Title: Metabolite changes after global ischemia-reperfusion in isolated hearts of exercise-trained rats

Sprague-Dawley rats were trained on a treadmill for six weeks at progressively increasing speed and incline. Their hearts were then isolated and subjected to global ischemia followed by reperfusion, and compared with hearts from trained rats that were not injured. Trained hearts recovered more of their pre-ischemic function than sedentary ones. Metabolites were measured by gas chromatography-mass spectrometry.

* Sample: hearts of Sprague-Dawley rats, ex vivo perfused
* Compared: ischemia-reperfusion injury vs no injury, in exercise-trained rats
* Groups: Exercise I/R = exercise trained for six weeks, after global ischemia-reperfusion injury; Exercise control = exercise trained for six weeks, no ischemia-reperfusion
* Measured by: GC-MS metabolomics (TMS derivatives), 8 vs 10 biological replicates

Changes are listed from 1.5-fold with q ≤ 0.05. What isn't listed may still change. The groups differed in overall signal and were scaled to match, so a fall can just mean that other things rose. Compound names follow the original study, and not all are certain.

Of 56 compounds tested, 4 were higher and 7 lower in “Exercise I/R” than in “Exercise control”.

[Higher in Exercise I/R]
molecule	fold change	q
Glycerol 3-phosphate	3.3-fold	0.001
Ketohexose	2.5-fold	0.001
Glucose 6-phosphate	2.4-fold	0.0001
Citric acid or Isocitric acid	1.8-fold	0.03

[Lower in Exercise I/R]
molecule	fold change	q
Serine	3.8-fold	0.01
Dehydroascorbic acid	2.1-fold	0.01
Histidine	2-fold	0.05
Aspartic acid	1.9-fold	0.009
Glutamine	1.9-fold	0.001
Creatinine	1.8-fold	0.001
Glutamic acid	1.5-fold	0.004

As in untrained hearts, injury raises glycerol 3-phosphate, glucose 6-phosphate and citrate or isocitrate. It lowers serine, aspartate, glutamate, glutamine and histidine. Hexose sugar isomers cannot be fully resolved by this method, so the ketohexose rise may include related sugars.